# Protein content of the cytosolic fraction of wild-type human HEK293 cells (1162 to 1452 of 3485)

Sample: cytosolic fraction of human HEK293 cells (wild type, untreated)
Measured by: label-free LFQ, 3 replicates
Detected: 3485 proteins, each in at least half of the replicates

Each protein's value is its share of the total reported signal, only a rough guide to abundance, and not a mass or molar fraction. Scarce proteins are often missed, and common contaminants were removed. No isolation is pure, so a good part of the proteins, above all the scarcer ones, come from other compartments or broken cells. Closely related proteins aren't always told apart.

rank	symbol	name	amount (ppm)	detected in
1162	PRMT3	Protein arginine N-methyltransferase 3	86	3/3
1163	AP1M1	AP-1 complex subunit mu-1	86	3/3
1164	STAT3	Signal transducer and activator of transcription 3	86	3/3
1165	UTP25	U3 small nucleolar RNA-associated protein 25 homolog	85	3/3
1166	MAPK14	Mitogen-activated protein kinase 14	85	3/3
1167	EDC4	Enhancer of mRNA-decapping protein 4	85	3/3
1168	RPL36AL/RPL36A	Ribosomal protein eL42-like	85	3/3
1169	PRKAG1	5'-AMP-activated protein kinase subunit gamma-1	85	3/3
1170	UBXN7	UBX domain-containing protein 7	85	3/3
1171	MTR	Methionine synthase	85	3/3
1172	ARHGEF1	Rho guanine nucleotide exchange factor 1	85	3/3
1173	UBR7	Putative E3 ubiquitin-protein ligase UBR7	85	3/3
1174	CCDC124	Coiled-coil domain-containing protein 124	84	3/3
1175	ARPC1A	Actin-related protein 2/3 complex subunit 1A	84	3/3
1176	PLCG1	1-phosphatidylinositol 4,5-bisphosphate phosphodiesterase gamma-1	84	3/3
1177	SF3A2	Splicing factor 3A subunit 2	84	3/3
1178	PDCD2L	Programmed cell death protein 2-like	84	3/3
1179	UBE3C	Ubiquitin-protein ligase E3C	84	3/3
1180	NUP37	Nucleoporin Nup37	84	3/3
1181	OXSR1	Serine/threonine-protein kinase OSR1	84	3/3
1182	IMPA1	Inositol monophosphatase 1	83	3/3
1183	RCN2	Reticulocalbin-2	83	3/3
1184	WRNIP1	ATPase WRNIP1	83	3/3
1185	DPYSL5	Dihydropyrimidinase-related protein 5	83	3/3
1186	PMM2	Phosphomannomutase 2	83	3/3
1187	KPNA4	Importin subunit alpha-3	83	3/3
1188	RPP30	Ribonuclease P protein subunit p30	83	3/3
1189	RBM25	RNA-binding protein 25	83	3/3
1190	PEA15	Astrocytic phosphoprotein PEA-15	83	3/3
1191	FXR1	RNA-binding protein FXR1	82	3/3
1192	ADISSP	Adipose-secreted signaling protein	82	3/3
1193	NXN	Nucleoredoxin	82	3/3
1194	KYAT3	Kynurenine--oxoglutarate transaminase 3	82	3/3
1195	CAMK1	Calcium/calmodulin-dependent protein kinase type 1	82	3/3
1196	TXLNA	Alpha-taxilin	81	3/3
1197	HEATR1	HEAT repeat-containing protein 1	81	3/3
1198	CLTB	Clathrin light chain B	81	3/3
1199	HGS	Hepatocyte growth factor-regulated tyrosine kinase substrate	81	3/3
1200	YKT6	Synaptobrevin homolog YKT6	81	3/3
1201	CIAO1	Probable cytosolic iron-sulfur protein assembly protein CIAO1	81	3/3
1202	SHMT2	Serine hydroxymethyltransferase, mitochondrial	81	3/3
1203	UBE4B	Ubiquitin conjugation factor E4 B	81	3/3
1204	RNPS1	RNA-binding protein with serine-rich domain 1	81	3/3
1205	POLR3A	DNA-directed RNA polymerase III subunit RPC1	81	3/3
1206	NXF1	Nuclear RNA export factor 1	81	3/3
1207	AKT2	RAC-beta serine/threonine-protein kinase	81	3/3
1208	NUDCD1	NudC domain-containing protein 1	81	3/3
1209	NCAPG	Condensin complex subunit 3	80	3/3
1210	ERP29	Endoplasmic reticulum resident protein 29	80	3/3
1211	CAST	Calpastatin	80	3/3
1212	ENOPH1	Enolase-phosphatase E1	80	3/3
1213	BID	BH3-interacting domain death agonist	80	3/3
1214	PPP4R2	Serine/threonine-protein phosphatase 4 regulatory subunit 2	79	3/3
1215	RTCA	RNA 3'-terminal phosphate cyclase	79	3/3
1216	CBFB	Core-binding factor subunit beta	79	3/3
1217	PPIL4	Peptidyl-prolyl cis-trans isomerase-like 4	79	3/3
1218	LTN1	E3 ubiquitin-protein ligase listerin	79	3/3
1219	INF2	Inverted formin-2	79	3/3
1220	STAT1	Signal transducer and activator of transcription 1-alpha/beta	79	3/3
1221	DUS3L	tRNA-dihydrouridine(47) synthase [NAD(P)(+)]-like	79	3/3
1222	UBE4A	Ubiquitin conjugation factor E4 A	79	3/3
1223	RAC1	Ras-related C3 botulinum toxin substrate 1	78	3/3
1224	POLE	DNA polymerase epsilon catalytic subunit A	78	3/3
1225	IGF2BP3	Insulin-like growth factor 2 mRNA-binding protein 3	78	3/3
1226	GMDS	GDP-mannose 4,6 dehydratase	78	3/3
1227	SELENBP1	Methanethiol oxidase	77	3/3
1228	ATP6V1G1	V-type proton ATPase subunit G 1	77	3/3
1229	TRAPPC3	Trafficking protein particle complex subunit 3	77	3/3
1230	EPS15L1	Epidermal growth factor receptor substrate 15-like 1	77	3/3
1231	NEK9	Serine/threonine-protein kinase Nek9	77	3/3
1232	POLR2H	DNA-directed RNA polymerases I, II, and III subunit RPABC3	77	3/3
1233	FNTA	Protein farnesyltransferase/geranylgeranyltransferase type-1 subunit alpha	77	3/3
1234	PRPF6	Pre-mRNA-processing factor 6	77	3/3
1235	HEATR3	HEAT repeat-containing protein 3	77	3/3
1236	AP2B1	AP-2 complex subunit beta	77	3/3
1237	GIPC1	PDZ domain-containing protein GIPC1	77	3/3
1238	NT5C2	Cytosolic purine 5'-nucleotidase	76	3/3
1239	SSU72	RNA polymerase II subunit A C-terminal domain phosphatase SSU72	76	3/3
1240	IGBP1	Immunoglobulin-binding protein 1	76	3/3
1241	SNX1	Sorting nexin-1	76	3/3
1242	ACTL6A	Actin-like protein 6A	76	3/3
1243	UBE2S	Ubiquitin-conjugating enzyme E2 S	76	3/3
1244	RLIG1	RNA ligase 1	76	3/3
1245	DPP9	Dipeptidyl peptidase 9	76	3/3
1246	DHX36	ATP-dependent DNA/RNA helicase DHX36	76	3/3
1247	TIMELESS	Protein timeless homolog	76	3/3
1248	GGPS1	Geranylgeranyl pyrophosphate synthase	76	3/3
1249	GTPBP4	GTP-binding protein 4	76	3/3
1250	DENR	Density-regulated protein	75	3/3
1251	MAD2L1	Mitotic spindle assembly checkpoint protein MAD2A	75	3/3
1252	ASCC3	Activating signal cointegrator 1 complex subunit 3	75	3/3
1253	PRIM1	DNA primase small subunit	75	3/3
1254	DHX29	ATP-dependent RNA helicase DHX29	75	3/3
1255	GEMIN4	Gem-associated protein 4	74	3/3
1256	TUBB4A	Tubulin beta-4A chain	74	3/3
1257	SCLY	Selenocysteine lyase	74	3/3
1258	HNRNPR	Heterogeneous nuclear ribonucleoprotein R	74	3/3
1259	PNO1	RNA-binding protein PNO1	74	3/3
1260	GPHN	Gephyrin	74	3/3
1261	PDXP	Chronophin	74	3/3
1262	RPRD1A	Regulation of nuclear pre-mRNA domain-containing protein 1A	74	3/3
1263	PES1	Pescadillo homolog	74	3/3
1264	SMAP	Small acidic protein	74	3/3
1265	CDO1	Cysteine dioxygenase type 1	74	2/3
1266	FAIM	Fas apoptotic inhibitory molecule 1	73	3/3
1267	PPP6R1	Serine/threonine-protein phosphatase 6 regulatory subunit 1	73	3/3
1268	PRPF4	U4/U6 small nuclear ribonucleoprotein Prp4	73	3/3
1269	LARP7	La-related protein 7	73	3/3
1270	TRMT6	tRNA (adenine(58)-N(1))-methyltransferase non-catalytic subunit TRM6	73	3/3
1271	CFAP20	Cilia- and flagella-associated protein 20	73	3/3
1272	RELCH	RAB11-binding protein RELCH	73	3/3
1273	YRDC	Threonylcarbamoyl-AMP synthase	73	3/3
1274	VTA1	Vacuolar protein sorting-associated protein VTA1 homolog	73	3/3
1275	ARF5	ADP-ribosylation factor 5	73	3/3
1276	PPP2R1B	Serine/threonine-protein phosphatase 2A 65 kDa regulatory subunit A beta isoform	72	3/3
1277	CYFIP1	Cytoplasmic FMR1-interacting protein 1	72	3/3
1278	PRIM2	DNA primase large subunit	72	3/3
1279	HTATSF1	17S U2 SnRNP complex component HTATSF1	72	3/3
1280	CD2AP	CD2-associated protein	72	3/3
1281	G3BP2	Ras GTPase-activating protein-binding protein 2	71	3/3
1282	ANKRD52	Serine/threonine-protein phosphatase 6 regulatory ankyrin repeat subunit C	71	3/3
1283	SERPINB1	Leukocyte elastase inhibitor	71	3/3
1284	NUBP2	Cytosolic Fe-S cluster assembly factor NUBP2	71	3/3
1285	NCAPH	Condensin complex subunit 2	71	3/3
1286	ARPC3	Actin-related protein 2/3 complex subunit 3	71	3/3
1287	PSME4	Proteasome activator complex subunit 4	69	3/3
1288	CASP8	Caspase-8	69	3/3
1289	UFD1	Ubiquitin recognition factor in ER-associated degradation protein 1	69	3/3
1290	FLAD1	FAD synthase	69	3/3
1291	SEH1L	Nucleoporin SEH1	69	3/3
1292	UGGT1	UDP-glucose:glycoprotein glucosyltransferase 1	69	3/3
1293	PIN4	Peptidyl-prolyl cis-trans isomerase NIMA-interacting 4	69	3/3
1294	MAGED2	Melanoma-associated antigen D2	69	3/3
1295	MEPCE	7SK snRNA methylphosphate capping enzyme	69	3/3
1296	GNL3	Guanine nucleotide-binding protein-like 3	69	3/3
1297	PLEC	Plectin	69	3/3
1298	LSM4	U6 snRNA-associated Sm-like protein LSm4	68	3/3
1299	AAR2	Protein AAR2 homolog	68	3/3
1300	RABGAP1	Rab GTPase-activating protein 1	68	3/3
1301	ARIH2	E3 ubiquitin-protein ligase ARIH2	68	3/3
1302	GBE1	1,4-alpha-glucan-branching enzyme	68	3/3
1303	CFDP1	Craniofacial development protein 1	68	3/3
1304	GSS	Glutathione synthetase	68	3/3
1305	OSGEP	tRNA N6-adenosine threonylcarbamoyltransferase	68	3/3
1306	EFHD2	EF-hand domain-containing protein D2	67	3/3
1307	SEC16A	Protein transport protein Sec16A	67	3/3
1308	HEBP2	Heme-binding protein 2	67	3/3
1309	IFT25	Intraflagellar transport protein 25 homolog	67	3/3
1310	CDC5L	Cell division cycle 5-like protein	67	3/3
1311	SHTN1	Shootin-1	67	3/3
1312	CCAR1	Cell division cycle and apoptosis regulator protein 1	67	3/3
1313	TRA2B	Transformer-2 protein homolog beta	67	3/3
1314	DCAF1	DDB1- and CUL4-associated factor 1	67	3/3
1315	SNRPG/SNRPGP15	Small nuclear ribonucleoprotein G	67	3/3
1316	PLPBP	Pyridoxal phosphate homeostasis protein	67	3/3
1317	PBDC1	Protein PBDC1	67	3/3
1318	SMC3	Structural maintenance of chromosomes protein 3	67	3/3
1319	OSBP	Oxysterol-binding protein 1	67	3/3
1320	RIMOC1	RAB7A-interacting MON1-CCZ1 complex subunit 1	66	3/3
1321	TIGAR	Fructose-2,6-bisphosphatase TIGAR	66	3/3
1322	RELA	Transcription factor p65	66	3/3
1323	PPP2R5C	Serine/threonine-protein phosphatase 2A 56 kDa regulatory subunit gamma isoform	66	3/3
1324	POLD2	DNA polymerase delta subunit 2	66	3/3
1325	TRIM33	E3 ubiquitin-protein ligase TRIM33	66	3/3
1326	SMU1	WD40 repeat-containing protein SMU1	66	3/3
1327	APPL1	DCC-interacting protein 13-alpha	66	3/3
1328	DPH5	Diphthine methyl ester synthase	66	3/3
1329	NHERF1	Na(+)/H(+) exchange regulatory cofactor NHE-RF1	66	3/3
1330	CNBP	CCHC-type zinc finger nucleic acid binding protein	65	3/3
1331	MAPRE2	Microtubule-associated protein RP/EB family member 2	65	3/3
1332	HMGB3	High mobility group protein B3	65	3/3
1333	AARSD1	Alanyl-tRNA editing protein Aarsd1	65	3/3
1334	DCPS	m7GpppX diphosphatase	65	3/3
1335	GINS3	DNA replication complex GINS protein PSF3	65	3/3
1336	CIAO2B	Cytosolic iron-sulfur assembly component 2B	65	3/3
1337	CPSF3	Cleavage and polyadenylation specificity factor subunit 3	65	3/3
1338	ANXA1	Annexin A1	65	3/3
1339	TMSB4X	Thymosin beta-4	65	3/3
1340	SEPTIN7	Septin-7	65	3/3
1341	HNRNPDL	Heterogeneous nuclear ribonucleoprotein D-like	64	3/3
1342	PRDX3	Thioredoxin-dependent peroxide reductase, mitochondrial	64	3/3
1343	CTNNA1	Catenin alpha-1	64	3/3
1344	GTF3C5	General transcription factor 3C polypeptide 5	64	3/3
1345	RFC5	Replication factor C subunit 5	64	3/3
1346	INA	Alpha-internexin	64	3/3
1347	POLR2E	DNA-directed RNA polymerases I, II, and III subunit RPABC1	64	3/3
1348	ADRM1	Proteasomal ubiquitin receptor ADRM1	64	3/3
1349	PPP3CA	Protein phosphatase 3 catalytic subunit alpha	64	3/3
1350	ZYX	Zyxin	64	3/3
1351	PMVK	Phosphomevalonate kinase	64	3/3
1352	USP47	Ubiquitin carboxyl-terminal hydrolase 47	64	3/3
1353	ATG3	Ubiquitin-like-conjugating enzyme ATG3	64	3/3
1354	DUSP3	Dual specificity protein phosphatase 3	64	3/3
1355	DDX42	ATP-dependent RNA helicase DDX42	64	3/3
1356	SKIC2	Superkiller complex protein 2	64	3/3
1357	S100A13	Protein S100-A13	63	3/3
1358	NCKAP1	Nck-associated protein 1	63	3/3
1359	RSL1D1	Ribosomal L1 domain-containing protein 1	63	3/3
1360	EIF4G3	Eukaryotic translation initiation factor 4 gamma 3	63	3/3
1361	IFIT5	Interferon-induced protein with tetratricopeptide repeats 5	62	3/3
1362	PRRC1	Protein PRRC1	62	3/3
1363	KPNA1	Importin subunit alpha-5	62	3/3
1364	TARDBP	TAR DNA-binding protein 43	62	3/3
1365	AAGAB	Alpha- and gamma-adaptin-binding protein p34	62	3/3
1366	RIC8A	Chaperone Ric-8A	62	3/3
1367	DYNLRB1	Dynein light chain roadblock-type 1	62	3/3
1368	SEPHS1	Selenide, water dikinase 1	62	3/3
1369	OTULIN	Ubiquitin thioesterase otulin	62	3/3
1370	COPS8	COP9 signalosome complex subunit 8	62	3/3
1371	SNX5	Sorting nexin-5	62	3/3
1372	ZC3HAV1	Zinc finger CCCH-type antiviral protein 1	62	3/3
1373	COG7	Conserved oligomeric Golgi complex subunit 7	62	3/3
1374	PRPS2	Ribose-phosphate pyrophosphokinase 2	62	3/3
1375	PPP1R14B	Protein phosphatase 1 regulatory subunit 14B	61	3/3
1376	TLE3	Transducin-like enhancer protein 3	61	3/3
1377	NUDCD2	NudC domain-containing protein 2	61	3/3
1378	FANCD2	Fanconi anemia group D2 protein	61	3/3
1379	THADA	tRNA (32-2'-O)-methyltransferase regulator THADA	61	3/3
1380	H1-2/H1-4/H1-3	Histone H1.2	61	3/3
1381	BUB1B	Mitotic checkpoint serine/threonine-protein kinase BUB1 beta	61	3/3
1382	DNAJC2	DnaJ homolog subfamily C member 2	61	3/3
1383	WDR4	tRNA (guanine-N(7)-)-methyltransferase non-catalytic subunit WDR4	61	3/3
1384	SEC23B	Protein transport protein Sec23B	61	3/3
1385	FUBP3	Far upstream element-binding protein 3	61	3/3
1386	TTN	Titin	61	3/3
1387	TACC3	Transforming acidic coiled-coil-containing protein 3	61	3/3
1388	RAB6A	Ras-related protein Rab-6A	61	3/3
1389	MAP1S	Microtubule-associated protein 1S	61	3/3
1390	MACF1	Microtubule-actin cross-linking factor 1, isoforms 1/2/3/4/5	60	3/3
1391	EXOSC10	Exosome complex component 10	60	3/3
1392	NUP50	Nuclear pore complex protein Nup50	60	3/3
1393	COPS7A	COP9 signalosome complex subunit 7a	60	3/3
1394	PRRC2A	Protein PRRC2A	60	3/3
1395	CUL5	Cullin-5	60	3/3
1396	NUDT4	Diphosphoinositol polyphosphate phosphohydrolase 2	60	3/3
1397	ARPC1B	Actin-related protein 2/3 complex subunit 1B	60	3/3
1398	NENF	Neudesin	59	3/3
1399	ADD1	Alpha-adducin	59	3/3
1400	CDK6	Cyclin-dependent kinase 6	59	3/3
1401	SNX3	Sorting nexin-3	59	3/3
1402	SNRPC	U1 small nuclear ribonucleoprotein C	59	3/3
1403	NAA16	N-alpha-acetyltransferase 16, NatA auxiliary subunit	59	3/3
1404	RAVER1	Ribonucleoprotein PTB-binding 1	59	3/3
1405	RECQL	ATP-dependent DNA helicase Q1	59	3/3
1406	TCOF1	Treacle protein	59	3/3
1407	PLIN3	Perilipin-3	59	3/3
1408	RPAP1	RNA polymerase II-associated protein 1	59	3/3
1409	NUP85	Nuclear pore complex protein Nup85	59	3/3
1410	NIBAN2	Protein Niban 2	59	3/3
1411	ZNRD2	Protein ZNRD2	58	3/3
1412	PRPF3	U4/U6 small nuclear ribonucleoprotein Prp3	58	3/3
1413	PPP1CB	Serine/threonine-protein phosphatase PP1-beta catalytic subunit	58	3/3
1414	SHPK	Sedoheptulokinase	58	3/3
1415	STRN4	Striatin-4	58	3/3
1416	SIRT1	NAD-dependent protein deacetylase sirtuin-1	58	3/3
1417	DNPEP	Aspartyl aminopeptidase	58	3/3
1418	H2AZ2/H2AZ1	Histone H2A.V	58	3/3
1419	PDCD10	Programmed cell death protein 10	58	3/3
1420	RFC4	Replication factor C subunit 4	58	3/3
1421	CA8	Carbonic anhydrase-related protein	57	3/3
1422	GLRX	Glutaredoxin-1	57	3/3
1423	RSU1	Ras suppressor protein 1	57	3/3
1424	PELO	Protein pelota homolog	57	3/3
1425	DDX41	Probable ATP-dependent RNA helicase DDX41	57	3/3
1426	GMPR2	GMP reductase 2	57	3/3
1427	NRBP1	Nuclear receptor-binding protein	57	3/3
1428	CHD1	Chromodomain-helicase-DNA-binding protein 1	57	3/3
1429	CKS2	Cyclin-dependent kinases regulatory subunit 2	57	3/3
1430	CASP7	Caspase-7	57	3/3
1431	STAM	Signal transducing adapter molecule 1	57	3/3
1432	EML2	Echinoderm microtubule-associated protein-like 2	57	3/3
1433	DCTN3	Dynactin subunit 3	56	3/3
1434	TCEA1	Transcription elongation factor A protein 1	56	3/3
1435	POLA2	DNA polymerase alpha subunit B	56	3/3
1436	TKFC	Triokinase/FMN cyclase	56	3/3
1437	FKBP10	Peptidyl-prolyl cis-trans isomerase FKBP10	56	3/3
1438	PPP1R2/PPP1R2B	Protein phosphatase inhibitor 2	56	3/3
1439	TPM1	Tropomyosin alpha-1 chain	56	3/3
1440	RAB5C	Ras-related protein Rab-5C	56	3/3
1441	NUDCD3	NudC domain-containing protein 3	56	3/3
1442	SQSTM1	Sequestosome-1	56	3/3
1443	BRIX1	Ribosome biogenesis protein BRX1 homolog	56	3/3
1444	ADPRS	ADP-ribosylhydrolase ARH3	56	3/3
1445	TXLNG	Gamma-taxilin	56	3/3
1446	THUMPD1	THUMP domain-containing protein 1	56	3/3
1447	MAPK3	Mitogen-activated protein kinase 3	55	3/3
1448	GPKOW	G-patch domain and KOW motifs-containing protein	55	3/3
1449	BROX	BRO1 domain-containing protein BROX	55	3/3
1450	USP39	Ubiquitin carboxyl-terminal hydrolase 39	55	3/3
1451	DCAF8	DDB1- and CUL4-associated factor 8	55	3/3
1452	ANXA3	Annexin A3	55	3/3